Subcellular localization map of proteins in untreated human iPSC-derived cardiomyocytes (1 to 370 of 1480)

Untreated human cardiomyocytes derived from induced pluripotent stem cells were gently lysed and separated into fractions by sequential ultracentrifugation. Each protein's sedimentation profile across the fractions was measured with isobaric tags. A classifier trained on marker proteins then assigned each protein to a compartment. In parallel, dynamic labelling with heavy lysine and arginine distinguished newly synthesized from pre-existing protein.

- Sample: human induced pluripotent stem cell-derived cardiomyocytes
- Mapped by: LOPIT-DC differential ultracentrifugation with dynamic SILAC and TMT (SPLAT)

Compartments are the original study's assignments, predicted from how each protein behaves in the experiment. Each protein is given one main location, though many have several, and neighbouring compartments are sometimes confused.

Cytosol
- AARS1 – Alanine--tRNA ligase, cytoplasmic
- AARSD1 – Alanyl-tRNA editing protein Aarsd1
- AASDHPPT – L-aminoadipate-semialdehyde dehydrogenase-phosphopantetheinyl transferase
- ABR – Active breakpoint cluster region-related protein | UniProt gives cell projection and dendritic spine
- ABRAXAS2 – BRISC complex subunit Abraxas 2
- ACAT2 – Acetyl-CoA acetyltransferase, cytosolic
- ACO1 – Cytoplasmic aconitate hydratase
- ACOT7 – Cytosolic acyl coenzyme A thioester hydrolase
- ACY1 – Aminoacylase-1
- ADH5 – Alcohol dehydrogenase class-3
- ADI1 – Acireductone dioxygenase
- ADK – Adenosine kinase
- ADPRS – ADP-ribosylhydrolase ARH3
- ADSL – Adenylosuccinate lyase
- ADSS2 – Adenylosuccinate synthetase isozyme 2
- AHSA1 – Activator of 90 kDa heat shock protein ATPase homolog 1
- AIDA – Axin interactor, dorsalization-associated protein
- AKAP12 – A-kinase anchor protein 12
- AKAP8L – A-kinase anchor protein 8-like
- AKR7A2 – Aflatoxin B1 aldehyde reductase member 2
- AKT1 – RAC-alpha serine/threonine-protein kinase
- ALDH9A1 – 4-trimethylaminobutyraldehyde dehydrogenase
- AMPD2 – AMP deaminase 2
- ANKMY2 – Ankyrin repeat and MYND domain-containing protein 2 | UniProt gives cell projection and cilium
- ANP32B – Acidic leucine-rich nuclear phosphoprotein 32 family member B
- ANP32E – Acidic leucine-rich nuclear phosphoprotein 32 family member E
- ANXA11 – Annexin A11
- ANXA4 – Annexin A4 | UniProt gives zymogen granule membrane
- ANXA7 – Annexin A7
- AP1B1 – AP-1 complex subunit beta-1
- APEH – Acylamino-acid-releasing enzyme
- APEX1 – DNA repair nuclease/redox regulator APEX1
- APOBEC2 – C->U-editing enzyme APOBEC-2
- APRT – Adenine phosphoribosyltransferase
- ARHGAP1 – Rho GTPase-activating protein 1
- ARHGAP35 – Rho GTPase-activating protein 35
- ARIH1 – E3 ubiquitin-protein ligase ARIH1
- ARL2 – ADP-ribosylation factor-like protein 2
- ARL3 – ADP-ribosylation factor-like protein 3
- ARMC6 – Armadillo repeat-containing protein 6
- ARPC1A – Actin-related protein 2/3 complex subunit 1A
- ARPC5L – Actin-related protein 2/3 complex subunit 5-like protein
- ARPP19 – cAMP-regulated phosphoprotein 19
- ASMTL – Probable bifunctional dTTP/UTP pyrophosphatase/methyltransferase protein
- ASPSCR1 – Tether containing UBX domain for GLUT4
- ATG3 – Ubiquitin-like-conjugating enzyme ATG3
- ATG4B – Cysteine protease ATG4B
- ATIC – Bifunctional purine biosynthesis protein ATIC
- ATP6V1E1 – V-type proton ATPase subunit E 1
- ATP6V1G1 – V-type proton ATPase subunit G 1 | UniProt gives apical cell membrane
- ATP6V1H – V-type proton ATPase subunit H
- ATXN10 – Ataxin-10
- BABAM1 – BRISC and BRCA1-A complex member 1
- BAG3 – BAG family molecular chaperone regulator 3
- BAG6 – Large proline-rich protein BAG6
- BCCIP – BRCA2 and CDKN1A-interacting protein
- BDH2 – Dehydrogenase/reductase SDR family member 6
- BLMH – Bleomycin hydrolase
- BLVRA – Biliverdin reductase A
- BLVRB – Flavin reductase (NADPH)
- BPNT1 – 3'(2'),5'-bisphosphate nucleotidase 1
- BRCC3 – Lys-63-specific deubiquitinase BRCC36
- BTF3L4 – Transcription factor BTF3 homolog 4
- C11orf68 – UPF0696 protein C11orf68
- C12orf57 – Protein C10
- C1orf50 – Uncharacterized protein C1orf50
- CAB39L – Calcium-binding protein 39-like
- CACYBP – Calcyclin-binding protein
- CAND1 – Cullin-associated NEDD8-dissociated protein 1
- CAND2 – Cullin-associated NEDD8-dissociated protein 2 | UniProt gives nucleus
- CAPN1 – Calpain-1 catalytic subunit
- CAPN2 – Calpain-2 catalytic subunit
- CAPNS1 – Calpain small subunit 1
- CAPZA1 – F-actin-capping protein subunit alpha-1
- CAPZA2 – F-actin-capping protein subunit alpha-2
- CAPZB – F-actin-capping protein subunit beta
- CARS1 – Cysteine--tRNA ligase, cytoplasmic
- CASP3 – Caspase-3
- CBR1 – Carbonyl reductase [NADPH] 1
- CBS – Cystathionine beta-synthase
- CCAR2 – Cell cycle and apoptosis regulator protein 2
- CCDC6 – Coiled-coil domain-containing protein 6
- CCDC91 – Coiled-coil domain-containing protein 91 | UniProt gives membrane and Golgi
- CDC37 – Hsp90 co-chaperone Cdc37
- CDK5 – Cyclin-dependent kinase 5
- CFAP20 – Cilia- and flagella-associated protein 20
- CHMP2A – Charged multivesicular body protein 2a | UniProt gives late endosome membrane and nucleus
- CHMP4A – Charged multivesicular body protein 4a
- CHMP4B – Charged multivesicular body protein 4b
- CHMP5 – Charged multivesicular body protein 5
- CHORDC1 – Cysteine and histidine-rich domain-containing protein 1
- CIAO1 – Probable cytosolic iron-sulfur protein assembly protein CIAO1
- CKB – Creatine kinase B-type
- CLTC – Clathrin heavy chain 1
- CMBL – Carboxymethylenebutenolidase homolog
- CNDP2 – Cytosolic non-specific dipeptidase
- COMMD1 – COMM domain-containing protein 1
- COPA – Coatomer subunit alpha
- COPB1 – Coatomer subunit beta
- COPB2 – Coatomer subunit beta'
- COPE – Coatomer subunit epsilon
- COPG1 – Coatomer subunit gamma-1
- COPS2 – COP9 signalosome complex subunit 2
- COPS3 – COP9 signalosome complex subunit 3
- COPS4 – COP9 signalosome complex subunit 4
- COPS5 – COP9 signalosome complex subunit 5
- COPS6 – COP9 signalosome complex subunit 6
- COPS7A – COP9 signalosome complex subunit 7a
- COPS8 – COP9 signalosome complex subunit 8
- CPNE1 – Copine-1
- CPNE3 – Copine-3
- CRMP1 – Dihydropyrimidinase-related protein 1
- CRYZ – Quinone oxidoreductase
- CSE1L – Exportin-2
- CSK – Tyrosine-protein kinase CSK
- CSNK2A2 – Casein kinase II subunit alpha'
- CSNK2B – Casein kinase II subunit beta | UniProt gives nucleus
- CTBP1 – C-terminal-binding protein 1
- CTPS1 – CTP synthase 1
- CTPS2 – CTP synthase 2
- CUL1 – Cullin-1
- CUL2 – Cullin-2 | UniProt gives nucleus
- CUL4B – Cullin-4B
- CUL5 – Cullin-5 | UniProt gives nucleus
- CYRIB – CYFIP-related Rac1 interactor B | UniProt gives membrane and mitochondrion
- CZIB – CXXC motif containing zinc binding protein
- DBN1 – Drebrin
- DCPS – m7GpppX diphosphatase
- DCTPP1 – dCTP pyrophosphatase 1
- DCUN1D1 – DCN1-like protein 1
- DDAH1 – N(G),N(G)-dimethylarginine dimethylaminohydrolase 1
- DDAH2 – Putative hydrolase DDAH2
- DDB1 – DNA damage-binding protein 1
- DDX42 – ATP-dependent RNA helicase DDX42
- DFFA – DNA fragmentation factor subunit alpha
- DHX15 – ATP-dependent RNA helicase DHX15 | UniProt gives nucleus and nucleolus
- DIAPH1 – Protein diaphanous homolog 1
- DLGAP4 – Disks large-associated protein 4 | UniProt gives membrane
- DNAJC8 – DnaJ homolog subfamily C member 8 | UniProt gives nucleus
- DNPH1 – 5-hydroxymethyl-dUMP N-hydrolase
- DOHH – Deoxyhypusine hydroxylase
- DPP3 – Dipeptidyl peptidase 3
- DPP9 – Dipeptidyl peptidase 9
- DPYSL2 – Dihydropyrimidinase-related protein 2
- DPYSL4 – Dihydropyrimidinase-related protein 4
- DRG2 – Developmentally-regulated GTP-binding protein 2
- DTD1 – D-aminoacyl-tRNA deacylase 1
- EEF1D – Elongation factor 1-delta | UniProt gives nucleus
- EEF2 – Elongation factor 2
- EIF5A – Eukaryotic translation initiation factor 5A-1
- ELOC – Elongin-C | UniProt gives nucleus
- EMC1 – ER membrane protein complex subunit 1 | UniProt gives endoplasmic reticulum
- EML2 – Echinoderm microtubule-associated protein-like 2
- ENOPH1 – Enolase-phosphatase E1
- EPHX2 – Bifunctional epoxide hydrolase 2
- EPM2AIP1 – EPM2A-interacting protein 1 | UniProt gives endoplasmic reticulum
- EPN1 – Epsin-1
- EPPK1 – Epiplakin
- EPS15 – Epidermal growth factor receptor substrate 15
- ETF1 – Eukaryotic peptide chain release factor subunit 1
- FAH – Fumarylacetoacetase
- FASN – Fatty acid synthase
- FBXO22 – F-box only protein 22
- FBXW9 – F-box/WD repeat-containing protein 9
- FDPS – Farnesyl pyrophosphate synthase
- FKBP4 – Peptidyl-prolyl cis-trans isomerase FKBP4
- FKBP5 – Peptidyl-prolyl cis-trans isomerase FKBP5
- FLNC – Filamin-C
- FN3KRP – Ketosamine-3-kinase
- FNTA – Protein farnesyltransferase/geranylgeranyltransferase type-1 subunit alpha
- FNTB – Protein farnesyltransferase subunit beta
- FSCN1 – Fascin
- G6PD – Glucose-6-phosphate 1-dehydrogenase
- GAB1 – GRB2-associated-binding protein 1
- GALE – UDP-glucose 4-epimerase
- GALK1 – Galactokinase
- GALM – Galactose mutarotase
- GALT – Galactose-1-phosphate uridylyltransferase
- GAPVD1 – GTPase-activating protein and VPS9 domain-containing protein 1 | UniProt gives membrane and endosome
- GARS1 – Glycine--tRNA ligase
- GART – Trifunctional purine biosynthetic protein adenosine-3
- GBE1 – 1,4-alpha-glucan-branching enzyme
- GBF1 – Golgi-specific brefeldin A-resistance guanine nucleotide exchange factor 1
- GCLC – Glutamate--cysteine ligase catalytic subunit
- GDI1 – Rab GDP dissociation inhibitor alpha
- GDI2 – Rab GDP dissociation inhibitor beta
- GET3 – ATPase GET3
- GET4 – Golgi to ER traffic protein 4 homolog
- GFPT1 – Glutamine--fructose-6-phosphate aminotransferase [isomerizing] 1
- GFUS – GDP-L-fucose synthase
- GGPS1 – Geranylgeranyl pyrophosphate synthase
- GLMN – Glomulin
- GLOD4 – Glyoxalase domain-containing protein 4 | UniProt gives mitochondrion
- GMFB – Glia maturation factor beta
- GMPPA – Mannose-1-phosphate guanylyltransferase regulatory subunit alpha
- GMPPB – Mannose-1-phosphate guanylyltransferase catalytic subunit beta
- GMPR – GMP reductase 1
- GMPS – GMP synthase [glutamine-hydrolyzing]
- GNPDA1 – Glucosamine-6-phosphate deaminase 1
- GON7 – EKC/KEOPS complex subunit GON7 | UniProt gives nucleus
- GORASP2 – Golgi reassembly-stacking protein 2 | UniProt gives Golgi and endoplasmic reticulum
- GOT1 – Aspartate aminotransferase, cytoplasmic
- GSPT1 – Eukaryotic peptide chain release factor GTP-binding subunit ERF3A
- GSTO1 – Glutathione S-transferase omega-1
- GSTT1 – Glutathione S-transferase theta-1
- GTF2F1 – General transcription factor IIF subunit 1 | UniProt gives nucleus
- GTF2F2 – General transcription factor IIF subunit 2 | UniProt gives nucleus
- GTPBP1 – GTP-binding protein 1
- GUK1 – Guanylate kinase
- HAGH – Hydroxyacylglutathione hydrolase, mitochondrial
- HARS1 – Histidine--tRNA ligase, cytoplasmic
- HBS1L – HBS1-like protein
- HDAC6 – Protein deacetylase HDAC6
- HDDC2 – 5'-deoxynucleotidase HDDC2
- HDGFL2 – Hepatoma-derived growth factor-related protein 2
- HEMK2 – Methyltransferase HEMK2 | UniProt gives nucleus
- HERC4 – Probable E3 ubiquitin-protein ligase HERC4
- HMBS – Porphobilinogen deaminase
- HMGCS1 – Hydroxymethylglutaryl-CoA synthase, cytoplasmic
- HNMT – Histamine N-methyltransferase
- HNRNPF – Heterogeneous nuclear ribonucleoprotein F | UniProt gives nucleus and nucleoplasm
- HPRT1 – Hypoxanthine-guanine phosphoribosyltransferase
- HSP90AB1 – Heat shock protein HSP 90-beta
- HSPA4 – Heat shock 70 kDa protein 4
- HSPA4L – Heat shock 70 kDa protein 4L
- HSPB8 – Heat shock protein beta-8
- HSPH1 – Heat shock protein 105 kDa
- HUWE1 – E3 ubiquitin-protein ligase HUWE1
- IDE – Insulin-degrading enzyme
- IDI1 – Isopentenyl-diphosphate Delta-isomerase 1 | UniProt gives peroxisome
- IMPA1 – Inositol monophosphatase 1
- INPP4B – Inositol polyphosphate 4-phosphatase type II
- INPPL1 – Phosphatidylinositol 3,4,5-trisphosphate 5-phosphatase 2
- IPO4 – Importin-4
- IPO5 – Importin-5
- IPO7 – Importin-7
- IPO9 – Importin-9
- IRGQ – Immunity-related GTPase family Q protein
- ISG15 – Ubiquitin-like protein ISG15
- IST1 – IST1 homolog
- ISYNA1 – Inositol-3-phosphate synthase 1
- ITGB1BP2 – Integrin beta-1-binding protein 2
- ITPA – Inosine triphosphate pyrophosphatase
- KCTD12 – BTB/POZ domain-containing protein KCTD12 | UniProt gives presynaptic cell membrane and postsynaptic cell membrane
- KIF21A – Kinesin-like protein KIF21A
- KIF5B – Kinesin-1 heavy chain
- KLHL41 – Kelch-like protein 41
- KPNA1 – Importin subunit alpha-5
- KPNA3 – Importin subunit alpha-4
- KPNA4 – Importin subunit alpha-3
- KPNB1 – Importin subunit beta-1
- L3HYPDH – Trans-3-hydroxy-L-proline dehydratase
- LANCL1 – Glutathione S-transferase LANCL1
- LANCL2 – LanC-like protein 2
- LAP3 – Cytosol aminopeptidase
- LCMT1 – Leucine carboxyl methyltransferase 1
- LDHB – L-lactate dehydrogenase B chain
- LGALS1 – Galectin-1
- LGALS3 – Galectin-3
- LMCD1 – LIM and cysteine-rich domains protein 1
- LPP – Lipoma-preferred partner
- LTA4H – Leukotriene A-4 hydrolase
- LYPLA1 – Acyl-protein thioesterase 1
- LYPLA2 – Acyl-protein thioesterase 2
- LZTFL1 – Leucine zipper transcription factor-like protein 1
- MAGED2 – Melanoma-associated antigen D2
- MAP2K1 – Dual specificity mitogen-activated protein kinase kinase 1
- MAP2K2 – Dual specificity mitogen-activated protein kinase kinase 2
- MAP2K4 – Dual specificity mitogen-activated protein kinase kinase 4
- MAPK1 – Mitogen-activated protein kinase 1
- MAPK14 – Mitogen-activated protein kinase 14
- MAPK3 – Mitogen-activated protein kinase 3
- MAPKAPK2 – MAP kinase-activated protein kinase 2
- MAPRE1 – Microtubule-associated protein RP/EB family member 1
- MAPRE2 – Microtubule-associated protein RP/EB family member 2
- MAT2A – S-adenosylmethionine synthase isoform type-2
- MAT2B – Methionine adenosyltransferase 2 subunit beta
- MCM4 – DNA replication licensing factor MCM4 | UniProt gives nucleus and chromosome
- MCM7 – DNA replication licensing factor MCM7 | UniProt gives nucleus and chromosome
- MCTS1 – Malignant T-cell-amplified sequence 1
- MDH1 – Malate dehydrogenase, cytoplasmic
- ME1 – NADP-dependent malic enzyme
- MEMO1 – Protein MEMO1
- MMS19 – MMS19 nucleotide excision repair protein homolog
- MOB2 – MOB kinase activator 2
- MPI – Mannose-6-phosphate isomerase
- MRI1 – Methylthioribose-1-phosphate isomerase
- MSTO1 – Protein misato homolog 1
- MTAP – S-methyl-5'-thioadenosine phosphorylase
- MVD – Diphosphomevalonate decarboxylase
- MVK – Mevalonate kinase
- MYCBP – c-Myc-binding protein
- MYG1 – MYG1 exonuclease | UniProt gives nucleus and nucleoplasm
- Mgu – Uroporphyrinogen-III synthase
- NAA10 – N-alpha-acetyltransferase 10
- NAA15 – N-alpha-acetyltransferase 15, NatA auxiliary subunit
- NAA50 – N-alpha-acetyltransferase 50
- NAE1 – NEDD8-activating enzyme E1 regulatory subunit | UniProt gives cell membrane
- NAGK – N-acetyl-D-glucosamine kinase
- NARS1 – Asparagine--tRNA ligase, cytoplasmic
- NAXD – ATP-dependent (S)-NAD(P)H-hydrate dehydratase | UniProt gives mitochondrion
- NAXE – NAD(P)H-hydrate epimerase | UniProt gives mitochondrion and secreted
- NDRG2 – Protein NDRG2
- NDRG3 – Protein NDRG3
- NEK7 – Serine/threonine-protein kinase Nek7
- NFKB1 – Nuclear factor NF-kappa-B p105 subunit
- NHLRC2 – NHL repeat-containing protein 2
- NIT1 – Deaminated glutathione amidase
- NIT2 – Omega-amidase NIT2
- NME1 – Nucleoside diphosphate kinase A
- NPEPL1 – Probable aminopeptidase NPEPL1
- NPEPPS – Puromycin-sensitive aminopeptidase
- NPLOC4 – Nuclear protein localization protein 4 homolog
- NRBP1 – Nuclear receptor-binding protein
- NRDC – Nardilysin | UniProt gives mitochondrion and cell projection
- NSUN2 – RNA cytosine C(5)-methyltransferase NSUN2
- NT5C – 5'(3')-deoxyribonucleotidase, cytosolic type
- NT5C2 – Cytosolic purine 5'-nucleotidase
- NTMT1 – N-terminal Xaa-Pro-Lys N-methyltransferase 1 | UniProt gives nucleus
- NUBP1 – Cytosolic Fe-S cluster assembly factor NUBP1
- NUDCD1 – NudC domain-containing protein 1
- NUDT16 – U8 snoRNA-decapping enzyme
- NUDT2 – Bis(5'-nucleosyl)-tetraphosphatase [asymmetrical]
- NUDT5 – ADP-sugar pyrophosphatase | UniProt gives nucleus
- NXN – Nucleoredoxin
- OGA – Protein O-GlcNAcase
- OPLAH – 5-oxoprolinase
- OPTN – Optineurin
- OSBP – Oxysterol-binding protein 1
- OSGEP – tRNA N6-adenosine threonylcarbamoyltransferase
- OSTF1 – Osteoclast-stimulating factor 1
- OXSR1 – Serine/threonine-protein kinase OSR1
- PAFAH1B2 – Platelet-activating factor acetylhydrolase IB subunit alpha2
- PAFAH1B3 – Platelet-activating factor acetylhydrolase IB subunit alpha1
- PAICS – Bifunctional phosphoribosylaminoimidazole carboxylase/phosphoribosylaminoimidazole succinocarboxamide synthetase
- PAK2 – Serine/threonine-protein kinase PAK 2
- PANK4 – 4'-phosphopantetheine phosphatase
- PBDC1 – Protein PBDC1
- PBK – Lymphokine-activated killer T-cell-originated protein kinase
- PCBP1 – Poly(rC)-binding protein 1
- PCMT1 – Protein-L-isoaspartate(D-aspartate) O-methyltransferase
- PCNA – Proliferating cell nuclear antigen | UniProt gives nucleus
- PCYT1A – Choline-phosphate cytidylyltransferase A
- PCYT2 – Ethanolamine-phosphate cytidylyltransferase
- PDCD6 – Programmed cell death protein 6
- PDCD6IP – Programmed cell death 6-interacting protein
- PDE4D – 3',5'-cyclic-AMP phosphodiesterase 4D
- PDXK – Pyridoxal kinase
- PEF1 – Peflin
- PEPD – Xaa-Pro dipeptidase
- PEX19 – Peroxisomal biogenesis factor 19
- PFAS – Phosphoribosylformylglycinamidine synthase
- PFKL – ATP-dependent 6-phosphofructokinase, liver type
- PGLS – 6-phosphogluconolactonase
- PGM1 – Phosphoglucomutase-1
- PGM2 – Phosphopentomutase
- PGM2L1 – Glucose 1,6-bisphosphate synthase
- PGM3 – Phosphoacetylglucosamine mutase
- PGM5 – Phosphoglucomutase-like protein 5
- PGP – Glycerol-3-phosphate phosphatase
- PHGDH – D-3-phosphoglycerate dehydrogenase
- PITHD1 – PITH domain-containing protein 1
- PITPNA – Phosphatidylinositol transfer protein alpha isoform
- PLAA – Phospholipase A-2-activating protein
- PLPBP – Pyridoxal phosphate homeostasis protein
- PMM2 – Phosphomannomutase 2
- PMVK – Phosphomevalonate kinase
- PPCS – Phosphopantothenate--cysteine ligase
- PPFIBP1 – Liprin-beta-1
- PPID – Peptidyl-prolyl cis-trans isomerase D

Assignments to mitochondria (ATP synthase, COX4I1, TIMM50, SAMM50), peroxisomes (PEX14, AGPS, GNPAT, DECR2) and the ER (SEC63, DPM1, PGRMC1, MAGT1) fit their established locations. The ribosome and proteasome classes reflect co-sedimentation of large particles. Some RNA-binding, translation-factor and chaperonin proteins such as NONO, DHX9, EIF3L and CCT6A land in those classes without being true components.